LYPLA2 – palmitoyl-protein hydrolase, Equus caballus [A0A9L0R495]

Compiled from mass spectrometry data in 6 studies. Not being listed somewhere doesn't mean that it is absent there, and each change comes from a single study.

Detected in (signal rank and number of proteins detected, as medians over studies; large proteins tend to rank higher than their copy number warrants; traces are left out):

• myofibroblasts [no. 1000 of 3200 (1 study)]
• endometrium [no. 1000 of 2000 (1 study)]
• right ventricle [no. 1700 of 4600 (1 study)]
• left atrium [no. 1600 of 3800 (2 studies)]
• right atrium [no. 1600 of 3900 (2 studies, 1400 to 1900)]
• left ventricle [no. 1600 of 3600 (2 studies, 1500 to 1800)]
• articular cartilage [no. 1600 of 3000 (1 study)]
• superficial digital flexor tendon [no. 2300 of 4600 (1 study)]
• common digital extensor tendon [no. 2300 of 3800 (1 study)]
• deep digital flexor tendon [no. 2400 of 3900 (1 study)]